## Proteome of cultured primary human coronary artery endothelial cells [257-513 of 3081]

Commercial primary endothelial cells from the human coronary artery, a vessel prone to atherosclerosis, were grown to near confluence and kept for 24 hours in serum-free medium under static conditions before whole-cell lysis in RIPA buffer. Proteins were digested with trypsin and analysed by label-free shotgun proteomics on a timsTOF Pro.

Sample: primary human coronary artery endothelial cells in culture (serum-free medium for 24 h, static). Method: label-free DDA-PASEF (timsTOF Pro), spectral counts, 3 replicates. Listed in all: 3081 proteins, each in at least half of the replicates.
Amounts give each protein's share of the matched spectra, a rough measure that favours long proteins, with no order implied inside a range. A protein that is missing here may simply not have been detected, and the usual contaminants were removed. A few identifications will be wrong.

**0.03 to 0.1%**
• Alanine--tRNA ligase, cytoplasmic (AARS1) [P49588]
• Very long-chain specific acyl-CoA dehydrogenase, mitochondrial (ACADVL) [P49748]
• Acetyl-CoA acetyltransferase, mitochondrial (ACAT1) [P24752]
• Apoptotic chromatin condensation inducer in the nucleus (ACIN1) [Q9UKV3]
• Acyl-coenzyme A thioesterase 9, mitochondrial (ACOT9) [Q9Y305]
• Alpha-centractin (ACTR1A) [P61163]
• Actin-related protein 3 (ACTR3) [P61158]
• Adenosylhomocysteinase (AHCY) [P23526]
• Aldo-keto reductase family 1 member A1 (AKR1A1) [P14550]
• Aldo-keto reductase family 1 member B1 (AKR1B1) [P15121]
• Aldo-keto reductase family 1 member C3 (AKR1C3) [P42330]
• Aldehyde dehydrogenase, mitochondrial (ALDH2) [P05091]
• AP-2 complex subunit alpha-1 (AP2A1) [O95782]
• AP-2 complex subunit beta (AP2B1) [P63010]
• DNA repair nuclease/redox regulator APEX1 (APEX1) [P27695]
• Amyloid beta precursor like protein 2 (APLP2) [Q06481]
• Adipocyte plasma membrane-associated protein (APMAP) [Q9HDC9]
• Coatomer subunit delta (ARCN1) [P48444]
• Rho GDP-dissociation inhibitor 2 (ARHGDIB) [P52566]
• Actin-related protein 2/3 complex subunit 1B (ARPC1B) [O15143]
• Actin-related protein 2/3 complex subunit 2 (ARPC2) [O15144]
• ATPase family AAA domain-containing protein 3A (ATAD3A) [Q9NVI7]
• Bifunctional purine biosynthesis protein ATIC (ATIC) [P31939]
• ATP synthase peripheral stalk subunit d, mitochondrial (ATP5PD) [O75947]
• V-type proton ATPase subunit B, brain isoform (ATP6V1B2) [P21281]
• Bleomycin hydrolase (BLMH) [Q13867]
• Mitotic checkpoint protein BUB3 (BUB3) [O43684]
• Calcyclin-binding protein (CACYBP) [Q9HB71]
• Calmodulin-1 (CALM1) [P0DP23]
• Calumenin (CALU) [O43852]
• Cullin-associated NEDD8-dissociated protein 1 (CAND1) [Q86VP6]
• Calpain-1 catalytic subunit (CAPN1) [P07384]
• Calpain small subunit 1 (CAPNS1) [P04632]
• F-actin-capping protein subunit beta (CAPZB) [P47756]
• Calpastatin (CAST) [P20810]
• Catalase (CAT) [P04040]
• PAT complex subunit CCDC47 (CCDC47) [Q96A33]
• CCN family member 1 (CCN1) [O00622]
• Cadherin-5 (CDH5) [P33151]
• Centrosomal protein of 170 kDa (CEP170) [Q5SW79]
• Chloride intracellular channel protein 1 (CLIC1) [O00299]
• Chloride intracellular channel protein 4 (CLIC4) [Q9Y696]
• Cytosolic non-specific dipeptidase (CNDP2) [Q96KP4]
• Calponin-3 (CNN3) [Q15417]
• Catechol O-methyltransferase (COMT) [P21964]
• COP9 signalosome complex subunit 4 (COPS4) [Q9BT78]
• Coronin-1C (CORO1C) [Q9ULV4]
• Copine-3 (CPNE3) [O75131]
• Carnitine O-palmitoyltransferase 1, liver isoform (CPT1A) [P50416]
• Citrate synthase, mitochondrial (CS) [O75390]
• Cold shock domain-containing protein E1 (CSDE1) [O75534]
• Exportin-2 (CSE1L) [P55060]
• Cysteine and glycine-rich protein 1 (CSRP1) [P21291]
• Catenin beta-1 (CTNNB1) [P35222]
• Cathepsin B (CTSB) [P07858]
• NADH-cytochrome b5 reductase 3 (CYB5R3) [P00387]
• Cytoplasmic FMR1-interacting protein 1 (CYFIP1) [Q7L576]
• Drebrin-like protein (DBNL) [Q9UJU6]
• Dynactin subunit 2 (DCTN2) [Q13561]
• Dolichyl-diphosphooligosaccharide--protein glycosyltransferase 48 kDa subunit (DDOST) [P39656]
• Spliceosome RNA helicase DDX39B (DDX39B) [Q13838]
• Probable ATP-dependent RNA helicase DDX5 (DDX5) [P17844]
• H/ACA ribonucleoprotein complex subunit DKC1 (DKC1) [O60832]
• Dihydrolipoyl dehydrogenase, mitochondrial (DLD) [P09622]
• Dynamin-2 (DNM2) [P50570]
• Dihydropyrimidinase-related protein 3 (DPYSL3) [Q14195]
• Cytoplasmic dynein 1 light intermediate chain 2 (DYNC1LI2) [O43237]
• Dysferlin (DYSF) [O75923]
• Enoyl-CoA hydratase, mitochondrial (ECHS1) [P30084]
• Elongation factor 1-gamma (EEF1G) [P26641]
• EGF-containing fibulin-like extracellular matrix protein 1 (EFEMP1) [Q12805]
• 116 kDa U5 small nuclear ribonucleoprotein component (EFTUD2) [Q15029]
• Eukaryotic translation initiation factor 2 subunit 3 (EIF2S3) [P41091]
• Eukaryotic translation initiation factor 3 subunit F (EIF3F) [O00303]
• Eukaryotic translation initiation factor 3 subunit L (EIF3L) [Q9Y262]
• Eukaryotic initiation factor 4A-III (EIF4A3) [P38919]
• Eukaryotic translation initiation factor 4 gamma 1 (EIF4G1) [Q04637]
• Eukaryotic translation initiation factor 5A-1 (EIF5A) [P63241]
• Eukaryotic translation initiation factor 5B (EIF5B) [O60841]
• Endoglin (ENG) [P17813]
• Endoplasmic reticulum aminopeptidase 2 (ERAP2) [Q6P179]
• Endoplasmic reticulum resident protein 44 (ERP44) [Q9BS26]
• S-formylglutathione hydrolase (ESD) [P10768]
• Electron transfer flavoprotein subunit alpha, mitochondrial (ETFA) [P13804]
• Ezrin (EZR) [P15311]
• Fatty acid-binding protein 5 (FABP5) [Q01469]
• Protein NOXP20 (FAM114A1) [Q8IWE2]
• rRNA 2'-O-methyltransferase fibrillarin (FBL) [P22087]
• Filamin-binding LIM protein 1 (FBLIM1) [Q8WUP2]
• NADPH:adrenodoxin oxidoreductase, mitochondrial (FDXR) [P22570]
• Fumarate hydratase, mitochondrial (FH) [P07954]
• Four and a half LIM domains protein 2 (FHL2) [Q14192]
• Peptidyl-prolyl cis-trans isomerase FKBP1A (FKBP1A) [P62942]
• Flotillin-1 (FLOT1) [O75955]
• Far upstream element-binding protein 1 (FUBP1) [Q96AE4]
• Trifunctional purine biosynthetic protein adenosine-3 (GART) [P22102]
• Stalled ribosome sensor GCN1 (GCN1) [Q92616]
• Glutaminase kidney isoform, mitochondrial (GLS) [O94925]
• Guanine nucleotide-binding protein G(i) subunit alpha-2 (GNAI2) [P04899]
• Guanine nucleotide-binding protein G(I)/G(S)/G(T) subunit beta-1 (GNB1) [P62873]
• N-acetylglucosamine-6-sulfatase (GNS) [P15586]
• Progranulin (GRN) [P28799]
• Glutathione reductase, mitochondrial (GSR) [P00390]
• Glutathione S-transferase omega-1 (GSTO1) [P78417]
• Histone H1.2 (H1-2) [P16403]
• Histone H4 (H4C1) [P62805]
• Trifunctional enzyme subunit beta, mitochondrial (HADHB) [P55084]
• Histidine--tRNA ligase, cytoplasmic (HARS1) [P12081]
• Adenosine 5'-monophosphoramidase HINT1 (HINT1) [P49773]
• Heterogeneous nuclear ribonucleoproteins C1/C2 (HNRNPC) [P07910]
• Heterogeneous nuclear ribonucleoprotein D0 (HNRNPD) [Q14103]
• Heterogeneous nuclear ribonucleoprotein H (HNRNPH1) [P31943]
• Heterogeneous nuclear ribonucleoprotein L (HNRNPL) [P14866]
• Heterogeneous nuclear ribonucleoprotein R (HNRNPR) [O43390]
• Heterogeneous nuclear ribonucleoprotein U-like protein 2 (HNRNPUL2) [Q1KMD3]
• Heat shock protein beta-1 (HSPB1) [P04792]
• Serine protease HTRA1 (HTRA1) [Q92743]
• Isoleucine--tRNA ligase, cytoplasmic (IARS1) [P41252]
• Isocitrate dehydrogenase [NADP] cytoplasmic (IDH1) [O75874]
• Insulin-like growth factor 2 mRNA-binding protein 3 (IGF2BP3) [O00425]
• Importin-7 (IPO7) [O95373]
• Junction plakoglobin (JUP) [P14923]
• Lysine--tRNA ligase (KARS1) [Q15046]
• Far upstream element-binding protein 2 (KHSRP) [Q92945]
• Kinesin light chain 1 (KLC1) [Q07866]
• Laminin subunit gamma-1 (LAMC1) [P11047]
• Leucine--tRNA ligase, cytoplasmic (LARS1) [Q9P2J5]
• LIM and SH3 domain protein 1 (LASP1) [Q14847]
• Vesicular integral-membrane protein VIP36 (LMAN2) [Q12907]
• Lon protease homolog, mitochondrial (LONP1) [P36776]
• Leucine-rich repeat-containing protein 59 (LRRC59) [Q96AG4]
• Leukotriene A-4 hydrolase (LTA4H) [P09960]
• Latent-transforming growth factor beta-binding protein 2 (LTBP2) [Q14767]
• Mesencephalic astrocyte-derived neurotrophic factor (MANF) [P55145]
• Microtubule-associated protein RP/EB family member 1 (MAPRE1) [Q15691]
• Methionine--tRNA ligase, cytoplasmic (MARS1) [P56192]
• S-adenosylmethionine synthase isoform type-2 (MAT2A) [P31153]
• Methionine adenosyltransferase 2 subunit beta (MAT2B) [Q9NZL9]
• Myosin regulatory light chain 12B (MYL12B) [O14950]
• N-acetylneuraminate-9-phosphate synthase (NANS) [Q9NR45]
• Nucleosome assembly protein 1-like 1 (NAP1L1) [P55209]
• Alpha-soluble NSF attachment protein (NAPA) [P54920]
• NADH-ubiquinone oxidoreductase 75 kDa subunit, mitochondrial (NDUFS1) [P28331]
• NADH dehydrogenase [ubiquinone] iron-sulfur protein 2, mitochondrial (NDUFS2) [O75306]
• NADH dehydrogenase [ubiquinone] flavoprotein 1, mitochondrial (NDUFV1) [P49821]
• Nucleoside diphosphate kinase B (NME2) [P22392]
• NAD(P) transhydrogenase, mitochondrial (NNT) [Q13423]
• BOS complex subunit NOMO2 (NOMO2) [Q5JPE7]
• Non-POU domain-containing octamer-binding protein (NONO) [Q15233]
• NPC intracellular cholesterol transporter 2 (NPC2) [P61916]
• Nucleophosmin (NPM1) [P06748]
• NAD(P)H dehydrogenase [quinone] 1 (NQO1) [P15559]
• Vesicle-fusing ATPase (NSF) [P46459]
• NSFL1 cofactor p47 (NSFL1C) [Q9UNZ2]
• Nucleobindin-2 (NUCB2) [P80303]
• Proliferation-associated protein 2G4 (PA2G4) [Q9UQ80]
• Platelet-activating factor acetylhydrolase IB subunit beta (PAFAH1B1) [P43034]
• Bifunctional phosphoribosylaminoimidazole carboxylase/phosphoribosylaminoimidazole succinocarboxamide synthetase (PAICS) [P22234]
• Serine/threonine-protein kinase PAK 2 (PAK2) [Q13177]
• PALM2-AKAP2 fusion protein (PALM2AKAP2) [Q9Y2D5]
• Bifunctional 3'-phosphoadenosine 5'-phosphosulfate synthase 2 (PAPSS2) [O95340]
• Parkinson disease protein 7 (PARK7) [Q99497]
• Poly [ADP-ribose] polymerase 1 (PARP1) [P09874]
• Poly(rC)-binding protein 1 (PCBP1) [Q15365]
• Prenylcysteine oxidase 1 (PCYOX1) [Q9UHG3]
• Protein disulfide-isomerase A6 (PDIA6) [Q15084]
• Xaa-Pro dipeptidase (PEPD) [P12955]
• ATP-dependent 6-phosphofructokinase, liver type (PFKL) [P17858]
• Profilin-1 (PFN1) [P07737]
• Phosphopentomutase (PGM2) [Q96G03]
• Perilipin-3 (PLIN3) [O60664]
• Procollagen-lysine,2-oxoglutarate 5-dioxygenase 2 (PLOD2) [O00469]
• Plexin-D1 (PLXND1) [Q9Y4D7]
• Purine nucleoside phosphorylase (PNP) [P00491]
• Peptidyl-prolyl cis-trans isomerase B (PPIB) [P23284]
• Protein phosphatase 1F (PPM1F) [P49593]
• Protein phosphatase 1 regulatory subunit 12A (PPP1R12A) [O14974]
• Peroxiredoxin-4 (PRDX4) [Q13162]
• Glucosidase 2 subunit beta (PRKCSH) [P14314]
• Protein arginine N-methyltransferase 1 (PRMT1) [Q99873]
• Pre-mRNA-processing-splicing factor 8 (PRPF8) [Q6P2Q9]
• Proteasome subunit alpha type-1 (PSMA1) [P25786]
• Proteasome subunit alpha type-2 (PSMA2) [P25787]
• Proteasome subunit alpha type-6 (PSMA6) [P60900]
• 26S proteasome regulatory subunit 6A (PSMC3) [P17980]
• 26S proteasome regulatory subunit 10B (PSMC6) [P62333]
• 26S proteasome non-ATPase regulatory subunit 1 (PSMD1) [Q99460]
• 26S proteasome non-ATPase regulatory subunit 11 (PSMD11) [O00231]
• 26S proteasome non-ATPase regulatory subunit 12 (PSMD12) [O00232]
• 26S proteasome non-ATPase regulatory subunit 13 (PSMD13) [Q9UNM6]
• 26S proteasome non-ATPase regulatory subunit 3 (PSMD3) [O43242]
• 26S proteasome non-ATPase regulatory subunit 6 (PSMD6) [Q15008]
• 26S proteasome non-ATPase regulatory subunit 7 (PSMD7) [P51665]
• Prostaglandin reductase 1 (PTGR1) [Q14914]
• Peroxidasin homolog (PXDN) [Q92626]
• Glutamine--tRNA ligase (QARS1) [P47897]
• Small ribosomal subunit protein RACK1 (RACK1) [P63244]
• GTP-binding nuclear protein Ran (RAN) [P62826]
• Ran GTPase-activating protein 1 (RANGAP1) [P46060]
• Arginine--tRNA ligase, cytoplasmic (RARS1) [P54136]
• Aminopeptidase B (RNPEP) [Q9H4A4]
• Large ribosomal subunit protein uL22 (RPL17) [P18621]
• Large ribosomal subunit protein eL6 (RPL6) [Q02878]
• Large ribosomal subunit protein eL8 (RPL7A) [P62424]
• Large ribosomal subunit protein uL2 (RPL8) [P62917]
• Large ribosomal subunit protein uL10 (RPLP0) [P05388]
• Large ribosomal subunit protein P2 (RPLP2) [P05387]
• Small ribosomal subunit protein eS12 (RPS12) [P25398]
• Small ribosomal subunit protein uS11 (RPS14) [P62263]
• Small ribosomal subunit protein uS5 (RPS2) [P15880]
• Small ribosomal subunit protein uS3 (RPS3) [P23396]
• Small ribosomal subunit protein eS1 (RPS3A) [P61247]
• Small ribosomal subunit protein eS4, X isoform (RPS4X) [P62701]
• RNA-splicing ligase RtcB homolog (RTCB) [Q9Y3I0]
• RNA transcription, translation and transport factor protein (RTRAF) [Q9Y224]
• RuvB-like 2 (RUVBL2) [Q9Y230]
• Serine--tRNA ligase, cytoplasmic (SARS1) [P49591]
• Sterol carrier protein 2 (SCP2) [P22307]
• Syntenin-1 (SDCBP) [O00560]
• Succinate dehydrogenase [ubiquinone] flavoprotein subunit, mitochondrial (SDHA) [P31040]
• Septin-11 (SEPTIN11) [Q9NVA2]
• Septin-9 (SEPTIN9) [Q9UHD8]
• SERPINE1 mRNA-binding protein 1 (SERBP1) [Q8NC51]
• Serpin B6 (SERPINB6) [P35237]
• Plasminogen activator inhibitor 1 (SERPINE1) [P05121]
• Splicing factor 3A subunit 1 (SF3A1) [Q15459]
• Splicing factor 3B subunit 1 (SF3B1) [O75533]
• Splicing factor 3B subunit 3 (SF3B3) [Q15393]
• Sideroflexin-3 (SFXN3) [Q9BWM7]
• Solute carrier family 25 member 3 (SLC25A3) [Q00325]
• U1 small nuclear ribonucleoprotein 70 kDa (SNRNP70) [P08621]
• Signal recognition particle subunit SRP72 (SRP72) [O76094]
• Serine/arginine-rich splicing factor 1 (SRSF1) [Q07955]
• Signal transducer and activator of transcription 3 (STAT3) [P40763]
• Transaldolase (TALDO1) [P37837]
• Threonine--tRNA ligase 1, cytoplasmic (TARS1) [P26639]
• Thyroid hormone receptor-associated protein 3 (THRAP3) [Q9Y2W1]
• Transmembrane protein 43 (TMEM43) [Q9BTV4]
• Tropomodulin-3 (TMOD3) [Q9NYL9]
• Thymosin beta-4 (TMSB4X) [P62328]
• Transportin-1 (TNPO1) [Q92973]
• Tripeptidyl-peptidase 1 (TPP1) [O14773]
• Transcription intermediary factor 1-beta (TRIM28) [Q13263]
• Twinfilin-2 (TWF2) [Q6IBS0]
• Ubiquitin-associated protein 2-like (UBAP2L) [Q14157]
• UDP-glucose 6-dehydrogenase (UGDH) [O60701]
• Regulator of nonsense transcripts 1 (UPF1) [Q92900]
• Uroporphyrinogen decarboxylase (UROD) [P06132]
• Ubiquitin carboxyl-terminal hydrolase 5 (USP5) [P45974]
• Utrophin (UTRN) [P46939]
• Valine--tRNA ligase (VARS1) [P26640]
• Synaptic vesicle membrane protein VAT-1 homolog (VAT1) [Q99536]
• Tyrosine--tRNA ligase, cytoplasmic (YARS1) [P54577]
• Y-box-binding protein 1 (YBX1) [P67809]
• 14-3-3 protein gamma (YWHAG) [P61981]
• 14-3-3 protein eta (YWHAH) [Q04917]
• 14-3-3 protein theta (YWHAQ) [P27348]